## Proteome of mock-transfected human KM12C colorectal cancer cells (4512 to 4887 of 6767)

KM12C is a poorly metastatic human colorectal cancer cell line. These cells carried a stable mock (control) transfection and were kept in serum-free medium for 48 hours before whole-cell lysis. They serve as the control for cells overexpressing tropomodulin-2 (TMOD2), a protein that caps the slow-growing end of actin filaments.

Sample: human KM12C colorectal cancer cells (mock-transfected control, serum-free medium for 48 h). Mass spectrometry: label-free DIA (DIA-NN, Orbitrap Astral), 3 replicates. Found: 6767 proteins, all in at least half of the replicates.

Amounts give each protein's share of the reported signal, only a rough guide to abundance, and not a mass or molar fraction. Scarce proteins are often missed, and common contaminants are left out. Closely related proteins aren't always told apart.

rank	symbol	name	abundance (ppm)	found_in
4512	RAB27B	Ras-related protein Rab-27B	15	3/3
4513	RNF149	E3 ubiquitin-protein ligase RNF149	15	3/3
4514	B3GALT6	Beta-1,3-galactosyltransferase 6	15	3/3
4515	ANO6	Anoctamin-6	15	3/3
4516	BLOC1S1	Biogenesis of lysosome-related organelles complex 1 subunit 1	15	3/3
4517	RHBDF2	Inactive rhomboid protein 2	15	3/3
4518	FBXO45	F-box/SPRY domain-containing protein 1	15	3/3
4519	PM20D2	Xaa-Arg dipeptidase	15	3/3
4520	ATF1	Cyclic AMP-dependent transcription factor ATF-1	15	3/3
4521	RIMOC1	RAB7A-interacting MON1-CCZ1 complex subunit 1	15	3/3
4522	HMCES	Abasic site processing protein HMCES	15	3/3
4523	RNF25	E3 ubiquitin-protein ligase RNF25	15	3/3
4524	DNAJB4	DnaJ homolog subfamily B member 4	15	3/3
4525	MPP7	MAGUK p55 subfamily member 7	15	3/3
4526	MTERF4	Transcription termination factor 4, mitochondrial	15	3/3
4527	ASMTL	Probable bifunctional dTTP/UTP pyrophosphatase/methyltransferase protein	15	3/3
4528	CEP41	Centrosomal protein of 41 kDa	15	3/3
4529	WASHC5	WASH complex subunit 5	15	3/3
4530	MAN2A2	Alpha-mannosidase 2x	15	3/3
4531	EMC4	ER membrane protein complex subunit 4	15	3/3
4532	BPTF	Nucleosome-remodeling factor subunit BPTF	15	3/3
4533	RNGTT	mRNA-capping enzyme	15	3/3
4534	PNPLA4	Patatin-like phospholipase domain-containing protein 4	15	3/3
4535	RBKS	Ribokinase	15	3/3
4536	HPSE	Heparanase	15	3/3
4537	TACC3	Transforming acidic coiled-coil-containing protein 3	15	3/3
4538	FKBP8	Peptidyl-prolyl cis-trans isomerase FKBP8	15	3/3
4539	AMDHD2	N-acetylglucosamine-6-phosphate deacetylase	15	3/3
4540	RABL2A	Rab-like protein 2A	15	3/3
4541	NT5DC2	5'-nucleotidase domain-containing protein 2	15	3/3
4542	DOCK9	Dedicator of cytokinesis protein 9	15	3/3
4543	DGLUCY	D-glutamate cyclase, mitochondrial	15	3/3
4544	NDUFA3	NADH dehydrogenase [ubiquinone] 1 alpha subcomplex subunit 3	15	3/3
4545	POLR2E	DNA-directed RNA polymerases I, II, and III subunit RPABC1	15	3/3
4546	ECSIT	Evolutionarily conserved signaling intermediate in Toll pathway, mitochondrial	15	3/3
4547	PNISR	Arginine/serine-rich protein PNISR	15	3/3
4548	CENATAC	Centrosomal AT-AC splicing factor	15	3/3
4549	MELK	Maternal embryonic leucine zipper kinase	15	3/3
4550	RAD18	E3 ubiquitin-protein ligase RAD18	15	3/3
4551	TRIM21	E3 ubiquitin-protein ligase TRIM21	15	3/3
4552	LGR4	Leucine-rich repeat-containing G-protein coupled receptor 4	15	3/3
4553	YAP1	Transcriptional coactivator YAP1	15	3/3
4554	PCIF1	mRNA (2'-O-methyladenosine-N(6)-)-methyltransferase	15	3/3
4555	PRPF18	Pre-mRNA-splicing factor 18	15	3/3
4556	CHTOP	Chromatin target of PRMT1 protein	15	3/3
4557	COQ4	Ubiquinone biosynthesis protein COQ4 homolog, mitochondrial	15	3/3
4558	GPN1	GPN-loop GTPase 1	15	3/3
4559	PDZD11	PDZ domain-containing protein 11	15	3/3
4560	SMG7	Nonsense-mediated mRNA decay factor SMG7	15	3/3
4561	NSD3	Histone-lysine N-methyltransferase NSD3	15	3/3
4562	ARMT1	Damage-control phosphatase ARMT1	15	3/3
4563	POGZ	Pogo transposable element with ZNF domain	15	3/3
4564	MCRIP2	MAPK regulated corepressor interacting protein 2	15	3/3
4565	SLC25A33	Solute carrier family 25 member 33	15	3/3
4566	ANO10	Anoctamin-10	15	2/3
4567	UNC13B	Protein unc-13 homolog B	15	3/3
4568	TIPIN	TIMELESS-interacting protein	15	3/3
4569	TAF6L	TAF6-like RNA polymerase II p300/CBP-associated factor-associated factor 65 kDa subunit 6L	15	3/3
4570	TAF4	Transcription initiation factor TFIID subunit 4	15	3/3
4571	ANKRD16	Ankyrin repeat domain-containing protein 16	15	3/3
4572	MRPS18A	Large ribosomal subunit protein mL66	14	3/3
4573	DYNLT3	Dynein light chain Tctex-type 3	14	3/3
4574	DHX40	Probable ATP-dependent RNA helicase DHX40	14	3/3
4575	UBXN6	UBX domain-containing protein 6	14	3/3
4576	PFKFB4	6-phosphofructo-2-kinase/fructose-2,6-bisphosphatase 4	14	3/3
4577	BAZ2A	Bromodomain adjacent to zinc finger domain protein 2A	14	3/3
4578	FBXO3	F-box only protein 3	14	3/3
4579	CCNK	Cyclin-K	14	3/3
4580	ORC6	Origin recognition complex subunit 6	14	3/3
4581	ZBTB7A	Zinc finger and BTB domain-containing protein 7A	14	3/3
4582	AMFR	E3 ubiquitin-protein ligase AMFR	14	3/3
4583	PRCP	Lysosomal Pro-X carboxypeptidase	14	3/3
4584	CA12	Carbonic anhydrase 12	14	3/3
4585	TRIM4	E3 ubiquitin-protein ligase TRIM4	14	3/3
4586	ZDHHC17	Palmitoyltransferase ZDHHC17	14	3/3
4587	RRM2B	Ribonucleoside-diphosphate reductase subunit M2 B	14	3/3
4588	BCORL1	BCL-6 corepressor-like protein 1	14	2/3
4589	MTRF1	Peptide chain release factor 1, mitochondrial	14	3/3
4590	MYO5B	Unconventional myosin-Vb	14	3/3
4591	METTL9	Protein-L-histidine N-pros-methyltransferase	14	3/3
4592	TMEM263	Transmembrane protein 263	14	3/3
4593	GPC4	Glypican-4	14	3/3
4594	RBCK1	RanBP-type and C3HC4-type zinc finger-containing protein 1	14	3/3
4595	COX19	Cytochrome c oxidase assembly protein COX19	14	3/3
4596	KDM6A	Lysine-specific demethylase 6A	14	3/3
4597	PPIP5K1	Inositol hexakisphosphate and diphosphoinositol-pentakisphosphate kinase 1	14	3/3
4598	AFF4	AF4/FMR2 family member 4	14	3/3
4599	KCNK1	Potassium channel subfamily K member 1	14	3/3
4600	UTP23	rRNA-processing protein UTP23 homolog	14	3/3
4601	RIC8B	Chaperone Ric-8B	14	3/3
4602	AGO1	Protein argonaute-1	14	3/3
4603	RAB3A	Ras-related protein Rab-3A	14	3/3
4604	ABHD16A	Phosphatidylserine lipase ABHD16A	14	3/3
4605	TK2	Thymidine kinase 2, mitochondrial	14	3/3
4606	SLC19A1	Reduced folate transporter	14	3/3
4607	FBXL15	F-box/LRR-repeat protein 15	14	3/3
4608	MTCL1	Microtubule cross-linking factor 1	14	3/3
4609	DEF6	Differentially expressed in FDCP 6 homolog	14	3/3
4610	AGO3	Protein argonaute-3	14	3/3
4611	FOCAD	Focadhesin	14	3/3
4612	MARK3	MAP/microtubule affinity-regulating kinase 3	14	3/3
4613	NEPRO	Nucleolus and neural progenitor protein	14	3/3
4614	EHMT2	Histone-lysine N-methyltransferase EHMT2	14	3/3
4615	BCKDK	Branched-chain alpha-ketoacid dehydrogenase kinase	14	3/3
4616	TUT4	Terminal uridylyltransferase 4	14	3/3
4617	KIFAP3	Kinesin-associated protein 3	14	3/3
4618	RRAS	Ras-related protein R-Ras	14	3/3
4619	EXD2	Exonuclease 3'-5' domain-containing protein 2	14	3/3
4620	HEATR5A	HEAT repeat-containing protein 5A	14	3/3
4621	PHYHIPL	Phytanoyl-CoA hydroxylase-interacting protein-like	14	2/3
4622	SCPEP1	Retinoid-inducible serine carboxypeptidase	14	3/3
4623	IGF2R	Cation-independent mannose-6-phosphate receptor	14	3/3
4624	TMED8	Protein TMED8	14	3/3
4625	TSEN34	tRNA-splicing endonuclease subunit Sen34	14	3/3
4626	BAG3	BAG family molecular chaperone regulator 3	14	3/3
4627	HIRIP3	HIRA-interacting protein 3	14	3/3
4628	VLDLR	Very low-density lipoprotein receptor	14	2/3
4629	SPDL1	Protein Spindly	14	3/3
4630	PRIM2	DNA primase large subunit	14	3/3
4631	TMT1B	Thiol S-methyltransferase TMT1B	14	3/3
4632	DHRS3	Short-chain dehydrogenase/reductase 3	14	3/3
4633	LRP6	Low-density lipoprotein receptor-related protein 6	14	3/3
4634	MIER1	Mesoderm induction early response protein 1	14	3/3
4635	CLPTM1L	Lipid scramblase CLPTM1L	14	3/3
4636	METTL15	12S rRNA N(4)-cytidine methyltransferase METTL15	14	3/3
4637	SHANK2	SH3 and multiple ankyrin repeat domains protein 2	14	2/3
4638	TMEM97	Sigma intracellular receptor 2	14	3/3
4639	CDCA5	Sororin	14	3/3
4640	GOLM2	Protein GOLM2	14	3/3
4641	AGPAT3	1-acyl-sn-glycerol-3-phosphate acyltransferase gamma	14	3/3
4642	VCPIP1	Deubiquitinating protein VCPIP1	14	3/3
4643	OXR1	Oxidation resistance protein 1	14	3/3
4644	DNAJB2	DnaJ homolog subfamily B member 2	14	3/3
4645	OTUD4	OTU domain-containing protein 4	14	3/3
4646	TRMT61B	tRNA (adenine(58)-N(1))-methyltransferase, mitochondrial	14	3/3
4647	USP4	Ubiquitin carboxyl-terminal hydrolase 4	14	3/3
4648	XXYLT1	Xyloside xylosyltransferase 1	14	3/3
4649	NME7	Nucleoside diphosphate kinase homolog 7	14	3/3
4650	RABEPK	Rab9 effector protein with kelch motifs	14	3/3
4651	BRD8	Bromodomain-containing protein 8	14	3/3
4652	ADCY6	Adenylate cyclase type 6	14	3/3
4653	SPPL2B	Signal peptide peptidase-like 2B	14	3/3
4654	WRAP73	WD repeat-containing protein WRAP73	14	3/3
4655	ANKRD28	Serine/threonine-protein phosphatase 6 regulatory ankyrin repeat subunit A	14	3/3
4656	CIP2A	Protein CIP2A	14	3/3
4657	CDC45	Cell division control protein 45 homolog	14	3/3
4658	MAPK9	Mitogen-activated protein kinase 9	14	3/3
4659	RBFA	Putative ribosome-binding factor A, mitochondrial	14	3/3
4660	AKT1S1	Proline-rich AKT1 substrate 1	14	2/3
4661	GDAP2	Ganglioside-induced differentiation-associated protein 2	14	3/3
4662	PRKAR2B	cAMP-dependent protein kinase type II-beta regulatory subunit	14	3/3
4663	ZFP36L2	mRNA decay activator protein ZFP36L2	14	3/3
4664	CNOT7	CCR4-NOT transcription complex subunit 7	14	3/3
4665	PLPP3	Phospholipid phosphatase 3	14	3/3
4666	PAN3	PAN2-PAN3 deadenylation complex subunit PAN3	14	3/3
4667	MED27	Mediator of RNA polymerase II transcription subunit 27	14	3/3
4668	FYTTD1	UAP56-interacting factor	14	3/3
4669	METTL5	rRNA N(6)-adenosine-methyltransferase METTL5	14	3/3
4670	TGFBRAP1	Transforming growth factor-beta receptor-associated protein 1	14	3/3
4671	ESCO2	N-acetyltransferase ESCO2	14	3/3
4672	POM121C	Nuclear envelope pore membrane protein POM 121C	14	3/3
4673	MYL6B	Myosin light chain 6B	14	3/3
4674	ME2	NAD-dependent malic enzyme, mitochondrial	14	3/3
4675	ITGB7	Integrin beta-7	14	3/3
4676	ADISSP	Adipose-secreted signaling protein	14	3/3
4677	TRMU	Mitochondrial tRNA-specific 2-thiouridylase 1	14	3/3
4678	ZNF768	Zinc finger protein 768	14	3/3
4679	PLA2G15	Lysosomal phospholipase A and acyltransferase	14	3/3
4680	PRXL2A	Peroxiredoxin-like 2A	14	3/3
4681	SORBS3	Vinexin	14	3/3
4682	TUSC2	Tumor suppressor candidate 2	14	3/3
4683	EXTL2	Exostosin-like 2	14	3/3
4684	NEMP1	Nuclear envelope integral membrane protein 1	14	3/3
4685	PRKD2	Serine/threonine-protein kinase D2	14	3/3
4686	HEATR5B	HEAT repeat-containing protein 5B	14	3/3
4687	CFL2	Cofilin-2	14	3/3
4688	STX3	Syntaxin-3	14	3/3
4689	SPECC1L	Cytospin-A	14	3/3
4690	ACBD6	Acyl-CoA-binding domain-containing protein 6	14	3/3
4691	APIP	Methylthioribulose-1-phosphate dehydratase	14	3/3
4692	HSPA2	Heat shock-related 70 kDa protein 2	14	3/3
4693	GPN3	GPN-loop GTPase 3	14	3/3
4694	TXNIP	Thioredoxin-interacting protein	14	3/3
4695	PIWIL1	Piwi-like protein 1	14	3/3
4696	ATP8A1	Phospholipid-transporting ATPase IA	14	3/3
4697	E2F4	Transcription factor E2F4	14	3/3
4698	RNF113A	E3 ubiquitin-protein ligase RNF113A	13	3/3
4699	BECN1	Beclin-1	13	3/3
4700	CWC15	Spliceosome-associated protein CWC15 homolog	13	3/3
4701	KNL1	Outer kinetochore KNL1 complex subunit KNL1	13	3/3
4702	EPS8L2	Epidermal growth factor receptor kinase substrate 8-like protein 2	13	3/3
4703	TP53I11	Tumor protein p53-inducible protein 11	13	3/3
4704	NEURL4	Neuralized-like protein 4	13	3/3
4705	GLB1L2	Beta-galactosidase-1-like protein 2	13	3/3
4706	FAM76B	Protein FAM76B	13	3/3
4707	ZNF740	Zinc finger protein 740	13	3/3
4708	MET	Hepatocyte growth factor receptor	13	3/3
4709	HNMT	Histamine N-methyltransferase	13	3/3
4710	RBM45	RNA-binding protein 45	13	3/3
4711	GCAT	2-amino-3-ketobutyrate coenzyme A ligase, mitochondrial	13	3/3
4712	PDS5B	Sister chromatid cohesion protein PDS5 homolog B	13	3/3
4713	SNRPF	Small nuclear ribonucleoprotein F	13	3/3
4714	DSCC1	Sister chromatid cohesion protein DCC1	13	3/3
4715	CETN3	Centrin-3	13	3/3
4716	GLCE	D-glucuronyl C5-epimerase	13	3/3
4717	CHD2	Chromodomain-helicase-DNA-binding protein 2	13	3/3
4718	ASF1B	Histone chaperone ASF1B	13	3/3
4719	ISY1	Pre-mRNA-splicing factor ISY1 homolog	13	3/3
4720	DUS1L	tRNA-dihydrouridine(16/17) synthase [NAD(P)(+)]-like	13	3/3
4721	PDE8A	High affinity cAMP-specific and IBMX-insensitive 3',5'-cyclic phosphodiesterase 8A	13	3/3
4722	WDR13	WD repeat-containing protein 13	13	3/3
4723	INTS2	Integrator complex subunit 2	13	3/3
4724	GTF2H3	General transcription factor IIH subunit 3	13	3/3
4725	NFRKB	Nuclear factor related to kappa-B-binding protein	13	3/3
4726	EXOSC7	Exosome complex component RRP42	13	3/3
4727	CACTIN	Splicing factor Cactin	13	3/3
4728	ATR	Serine/threonine-protein kinase ATR	13	3/3
4729	TBP	TATA-box-binding protein	13	3/3
4730	NKTR	NK-tumor recognition protein	13	3/3
4731	FBXW9	F-box/WD repeat-containing protein 9	13	3/3
4732	GXYLT1	Glucoside xylosyltransferase 1	13	3/3
4733	DCTN6	Dynactin subunit 6	13	3/3
4734	OSBPL5	Oxysterol-binding protein-related protein 5	13	3/3
4735	COMMD9	COMM domain-containing protein 9	13	3/3
4736	NFYA	Nuclear transcription factor Y subunit alpha	13	3/3
4737	IQGAP3	Ras GTPase-activating-like protein IQGAP3	13	3/3
4738	TADA3	Transcriptional adapter 3	13	3/3
4739	FNDC3A	Fibronectin type-III domain-containing protein 3A	13	3/3
4740	TBC1D8B	TBC1 domain family member 8B	13	3/3
4741	HINT3	Adenosine 5'-monophosphoramidase HINT3	13	3/3
4742	CKS1B	Cyclin-dependent kinases regulatory subunit 1	13	3/3
4743	ZDHHC5	Palmitoyltransferase ZDHHC5	13	3/3
4744	UXT	Protein UXT	13	2/3
4745	UBE2Q1	Ubiquitin-conjugating enzyme E2 Q1	13	3/3
4746	RRN3	RNA polymerase I-specific transcription initiation factor RRN3	13	3/3
4747	FASTKD1	FAST kinase domain-containing protein 1, mitochondrial	13	3/3
4748	RIGI	Antiviral innate immune response receptor RIG-I	13	3/3
4749	CPSF4	Cleavage and polyadenylation specificity factor subunit 4	13	3/3
4750	MON2	Protein MON2 homolog	13	3/3
4751	ERCC4	DNA repair endonuclease XPF	13	3/3
4752	VARS2	Valine--tRNA ligase, mitochondrial	13	3/3
4753	INTS12	Integrator complex subunit 12	13	3/3
4754	RECQL5	ATP-dependent DNA helicase Q5	13	3/3
4755	TRIM14	Tripartite motif-containing protein 14	13	3/3
4756	FBXO21	F-box only protein 21	13	3/3
4757	ATRX	Transcriptional regulator ATRX	13	3/3
4758	WDR91	WD repeat-containing protein 91	13	3/3
4759	SLC67A1	Solute carrier family 67 member A1	13	3/3
4760	CCNL2	Cyclin-L2	13	3/3
4761	DVL3	Segment polarity protein dishevelled homolog DVL-3	13	3/3
4762	UIMC1	BRCA1-A complex subunit RAP80	13	3/3
4763	CHMP3	Charged multivesicular body protein 3	13	3/3
4764	PLEKHA7	Pleckstrin homology domain-containing family A member 7	13	3/3
4765	CCDC117	Coiled-coil domain-containing protein 117	13	3/3
4766	CASP4	Caspase-4	13	3/3
4767	NDRG1	Protein NDRG1	13	3/3
4768	NRP2	Neuropilin-2	13	3/3
4769	OSGEPL1	tRNA N6-adenosine threonylcarbamoyltransferase, mitochondrial	13	3/3
4770	SLC25A32	Solute carrier family 25 member 32	13	3/3
4771	NDUFAF5	Arginine-hydroxylase NDUFAF5, mitochondrial	13	3/3
4772	BCL7B	B-cell CLL/lymphoma 7 protein family member B	13	3/3
4773	TJP3	Tight junction protein ZO-3	13	3/3
4774	KPNA3	Importin subunit alpha-4	13	3/3
4775	HNF1A	Hepatocyte nuclear factor 1-alpha	13	3/3
4776	DLGAP5	Disks large-associated protein 5	13	3/3
4777	TRUB2	Pseudouridylate synthase TRUB2, mitochondrial	13	3/3
4778	NFIX	Nuclear factor 1 X-type	13	3/3
4779	SRGAP1	SLIT-ROBO Rho GTPase-activating protein 1	13	3/3
4780	NANP	N-acylneuraminate-9-phosphatase	13	3/3
4781	PI4K2A	Phosphatidylinositol 4-kinase type 2-alpha	13	3/3
4782	POLE	DNA polymerase epsilon catalytic subunit A	13	3/3
4783	MLST8	Target of rapamycin complex subunit LST8	13	3/3
4784	GSTT2/GSTT2B	Glutathione S-transferase theta-2	13	3/3
4785	PHLDB1	Pleckstrin homology-like domain family B member 1	13	3/3
4786	TOPBP1	DNA topoisomerase 2-binding protein 1	13	3/3
4787	SGPP1	Sphingosine-1-phosphate phosphatase 1	13	3/3
4788	IFT52	Intraflagellar transport protein 52 homolog	13	3/3
4789	NSMCE1	Non-structural maintenance of chromosomes element 1 homolog	13	3/3
4790	USP1	Ubiquitin carboxyl-terminal hydrolase 1	13	3/3
4791	CASKIN2	Caskin-2	13	3/3
4792	TPBG	Trophoblast glycoprotein	13	3/3
4793	PAFAH2	Platelet-activating factor acetylhydrolase 2, cytoplasmic	13	3/3
4794	DTL	Denticleless protein homolog	13	3/3
4795	TRNAU1AP	tRNA selenocysteine 1-associated protein 1	13	3/3
4796	EMSY	BRCA2-interacting transcriptional repressor EMSY	13	3/3
4797	KIF20A	Kinesin-like protein KIF20A	13	3/3
4798	PPT2	Lysosomal thioesterase PPT2	13	3/3
4799	ANXA10	Annexin A10	13	3/3
4800	TSEN2	tRNA-splicing endonuclease subunit Sen2	13	3/3
4801	MCUB	Calcium uniporter regulatory subunit MCUb, mitochondrial	13	3/3
4802	MTG2	Mitochondrial ribosome-associated GTPase 2	13	3/3
4803	CCDC88C	Protein Daple	13	3/3
4804	WDR46	WD repeat-containing protein 46	13	3/3
4805	GEMIN6	Gem-associated protein 6	13	3/3
4806	MEST	Mesoderm-specific transcript homolog protein	13	3/3
4807	PPP6R2	Serine/threonine-protein phosphatase 6 regulatory subunit 2	13	3/3
4808	INTS15	Integrator complex subunit 15	13	3/3
4809	TRMT13	tRNA:m(4)X modification enzyme TRM13 homolog	13	3/3
4810	UHRF2	E3 ubiquitin-protein ligase UHRF2	13	3/3
4811	FOXRED2	FAD-dependent oxidoreductase domain-containing protein 2	13	3/3
4812	KNOP1	Lysine-rich nucleolar protein 1	13	3/3
4813	FNBP1	Formin-binding protein 1	13	3/3
4814	KDM2A	Lysine-specific demethylase 2A	13	3/3
4815	NFKBIA	NF-kappa-B inhibitor alpha	13	3/3
4816	HSD17B7	3-keto-steroid reductase/17-beta-hydroxysteroid dehydrogenase 7	13	3/3
4817	PPARG	Peroxisome proliferator-activated receptor gamma	13	3/3
4818	GGCX	Vitamin K-dependent gamma-carboxylase	13	3/3
4819	MNAT1	CDK-activating kinase assembly factor MAT1	13	3/3
4820	RCAN1	Calcipressin-1	13	3/3
4821	SNX8	Sorting nexin-8	13	3/3
4822	PROSER2	Proline and serine-rich protein 2	13	3/3
4823	AGRN	Agrin	13	3/3
4824	TNS3	Tensin-3	13	3/3
4825	ULBP3	UL16-binding protein 3	13	3/3
4826	ZCCHC17	Zinc finger CCHC domain-containing protein 17	13	3/3
4827	CEP131	Centrosomal protein of 131 kDa	13	3/3
4828	ARHGEF11	Rho guanine nucleotide exchange factor 11	13	3/3
4829	SOWAHC	Ankyrin repeat domain-containing protein SOWAHC	13	3/3
4830	UEVLD	Ubiquitin-conjugating enzyme E2 variant 3	13	3/3
4831	MTMR2	Phosphatidylinositol-3,5-bisphosphate 3-phosphatase MTMR2	13	3/3
4832	WEE1	Wee1-like protein kinase	13	3/3
4833	MCUR1	Mitochondrial calcium uniporter regulator 1	13	3/3
4834	EZH2	Histone-lysine N-methyltransferase EZH2	12	3/3
4835	RNF220	E3 ubiquitin-protein ligase RNF220	12	3/3
4836	ZWINT	Outer kinetochore KNL1 complex subunit ZWINT	12	3/3
4837	CTDNEP1	CTD nuclear envelope phosphatase 1	12	3/3
4838	OTUD7B	OTU domain-containing protein 7B	12	3/3
4839	TRADD	Tumor necrosis factor receptor type 1-associated DEATH domain protein	12	3/3
4840	RAVER2	Ribonucleoprotein PTB-binding 2	12	3/3
4841	ARHGAP32	Rho GTPase-activating protein 32	12	3/3
4842	ZNF830	Zinc finger protein 830	12	3/3
4843	PIMREG	Protein PIMREG	12	2/3
4844	NF2	Merlin	12	3/3
4845	SLC35B1	Solute carrier family 35 member B1	12	3/3
4846	ZYX	Zyxin	12	3/3
4847	C1orf198	Uncharacterized protein C1orf198	12	3/3
4848	TOP2B	DNA topoisomerase 2-beta	12	3/3
4849	GK	Glycerol kinase	12	3/3
4850	H1-2	Histone H1.2	12	2/3
4851	CAMKMT	Calmodulin-lysine N-methyltransferase	12	3/3
4852	MMP14	Matrix metalloproteinase-14	12	3/3
4853	TIMELESS	Protein timeless homolog	12	3/3
4854	RMI1	RecQ-mediated genome instability protein 1	12	3/3
4855	NELFE	Negative elongation factor E	12	3/3
4856	NSMCE4A	Non-structural maintenance of chromosomes element 4 homolog A	12	3/3
4857	MTFMT	Methionyl-tRNA formyltransferase, mitochondrial	12	3/3
4858	HMGA1	High mobility group protein HMG-I/HMG-Y	12	3/3
4859	STAMBP	STAM-binding protein	12	3/3
4860	YLPM1	YLP motif-containing protein 1	12	3/3
4861	SACS	Sacsin	12	3/3
4862	PTDSS1	Phosphatidylserine synthase 1	12	3/3
4863	ICA1	Islet cell autoantigen 1	12	3/3
4864	INSR	Insulin receptor	12	3/3
4865	IQSEC1	IQ motif and SEC7 domain-containing protein 1	12	3/3
4866	RDH10	Retinol dehydrogenase 10	12	3/3
4867	PTS	6-pyruvoyl tetrahydrobiopterin synthase	12	3/3
4868	RPUSD3	Mitochondrial mRNA pseudouridine synthase RPUSD3	12	3/3
4869	ZHX2	Zinc fingers and homeoboxes protein 2	12	3/3
4870	GLRX2	Glutaredoxin-2, mitochondrial	12	3/3
4871	ZCCHC3	Zinc finger CCHC domain-containing protein 3	12	3/3
4872	BRPF1	Peregrin	12	3/3
4873	GRAMD4	GRAM domain-containing protein 4	12	3/3
4874	RAB17	Ras-related protein Rab-17	12	3/3
4875	CAPN6	Calpain-6	12	3/3
4876	PPL	Periplakin	12	3/3
4877	POLR2L	DNA-directed RNA polymerases I, II, and III subunit RPABC5	12	3/3
4878	DCAF8	DDB1- and CUL4-associated factor 8	12	3/3
4879	JMJD4	2-oxoglutarate and iron-dependent oxygenase JMJD4	12	3/3
4880	PRMT7	Protein arginine N-methyltransferase 7	12	3/3
4881	PPM1L	Protein phosphatase 1L	12	3/3
4882	CDC37L1	Hsp90 co-chaperone Cdc37-like 1	12	3/3
4883	MTHFR	Methylenetetrahydrofolate reductase (NADPH)	12	3/3
4884	VPS8	Vacuolar protein sorting-associated protein 8 homolog	12	3/3
4885	B3GNT2	N-acetyllactosaminide beta-1,3-N-acetylglucosaminyltransferase 2	12	3/3
4886	N4BP1	NEDD4-binding protein 1	12	3/3
4887	ABT1	Activator of basal transcription 1	12	3/3